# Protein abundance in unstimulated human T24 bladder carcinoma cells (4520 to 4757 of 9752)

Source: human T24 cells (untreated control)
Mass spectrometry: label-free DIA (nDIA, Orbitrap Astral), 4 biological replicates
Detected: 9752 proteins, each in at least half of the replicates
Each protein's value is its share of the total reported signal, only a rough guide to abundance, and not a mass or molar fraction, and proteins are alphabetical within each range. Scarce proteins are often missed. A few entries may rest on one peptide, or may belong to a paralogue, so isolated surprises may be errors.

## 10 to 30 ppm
ACBD6
AFF4
AJUBA
AKAP17A
AMFR
ANK3
ANKRD50
APOL2
ARB2A
ARHGEF28
ARL15
ASAP2
ASF1B
ATG12
ATG9A
ATL2
ATP6V0A2
AUH
AURKB
BAZ1A
BCL2L1
BICD1
BLOC1S1
BLTP3A
BOLA3
BSDC1
BUD23
CACUL1
CADM1
CADPS
CCNB2
CDKN2C
CDYL
CEMIP2
CGAS
CHCHD4
CHD7
CHEK1
CIAO1
CIC
CIZ1
CKAP2L
CLCC1
CLDN1
CNTNAP1
COG3
CRYBG3
CTSH
CUTC
DAB2
DCAF1
DCUN1D1
DDX55
DHRS3
DHX37
DPCD
DUS3L
ECSIT
ECT2
EFR3A
EIF1AX
ELOVL1
ELP4
EML2
EP400
EYA3
EZH2
FAM133A
FCSK
FEZ2
FIBP
FPGS
FUCA2
GATB
GEMIN2
GLE1
GMPR
GNPDA2
GOLPH3
GPALPP1
GPATCH8
GPR89A/GPR89B
GRK2
GSTM1
GTF2E2
HACD2
HAUS4
HAX1
HIP1R
IFIT3
IFT74
IGFBP4
INPP1
INTS12
INTS14
IVNS1ABP
KALRN
KCTD5
KIF13A
KIF16B
KIN
KIRREL1
KNSTRN
LAMB2
LMF2
LRRC1
LTN1
LYSMD2
MACO1
MAEA
MAP3K7
MAP7D3
MAZ
MBD2
MCFD2
MED4
MEF2D
MFSD10
MGA
MICOS13
MICU1
MLYCD
MORC3
MORF4L1
MPDZ
MRM3
MRPL30
MRPS14
MRPS5
MSRB2
MTCL2
MTHFSD
NCBP3
NDUFA3
NGDN
NKIRAS2
NOM1
NOTCH3
NRDE2
NSUN4
OGFOD1
OPLAH
OSBPL5
OVCA2
PARD6B
PARP12
PIEZO1
PISD
PMF1
PNPLA2
PNPLA7
POLR1F
POLR3B
POLR3F
POU2F1
PPIL2
PPP4R2
PRCC
PRSS23
PYGO2
RBBP6
RBM7
RETREG3
RICTOR
RILPL1
RIMOC1
RNF25
RPS6KB2
RTL8A
SBNO2
SDF2
SERPINB2
SETX
SFSWAP
SH3BP1
SHARPIN
SHROOM3
SIRPA
SIRT3
SLFN5
SLU7
SMAD1
SMARCAL1
SMG9
SNX33
SPEN
SRFBP1
SSNA1
STEEP1
STX17
TARS2
TCF20
TCF25
TEX261
TFAP2A
THG1L
TIMM8B
TMEM11
TMEM179B
TMF1
TMSB15B
TOM1
TOR1B
TOX3
TPBG
TPMT
TRAPPC12
TRAPPC2L
TRAPPC6B
TRIM3
TRIM5
TRMT2A
TSC2
TXN2
TXNDC15
TXNL4A
UBAC2
UBE2Q2
UCKL1
USP25
UTP6
VASH2
VPS13D
VPS39
VRK2
WDR48
WDR55
YEATS2
YIPF3
YTHDC2
ZFP36L1
ZFYVE16
ZMYM4
ZNF148
ZNF22
ZNF280C
ZNF579
ZNHIT6